# AABR07065814.2 Ig-like domain-containing protein, Rattus norvegicus

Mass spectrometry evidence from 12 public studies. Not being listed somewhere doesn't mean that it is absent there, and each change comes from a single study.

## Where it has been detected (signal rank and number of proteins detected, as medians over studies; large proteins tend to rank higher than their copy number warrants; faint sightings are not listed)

* blood serum: #95 of 660 (2 studies, 63 to 130)
* saliva: #150 of 360 (1 study)
* intestinal fluid: #220 of 480 (1 study)
* cerebrospinal fluid: #280 of 480 (1 study)
* bronchoalveolar lavage fluid: #440 of 1100 (1 study)
* heart: #2100 of 4400 (2 studies, 1900 to 2300)
* prostate: #2300 of 3900 (1 study)

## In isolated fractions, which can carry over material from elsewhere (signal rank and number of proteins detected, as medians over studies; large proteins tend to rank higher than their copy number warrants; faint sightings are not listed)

* blood plasma, depleted of abundant proteins: #320 of 2900 (2 studies, 52 to 600)

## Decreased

* doxorubicin vs saline — hearts of young Sprague-Dawley rats, males and females pooled — 1.7x (n=6)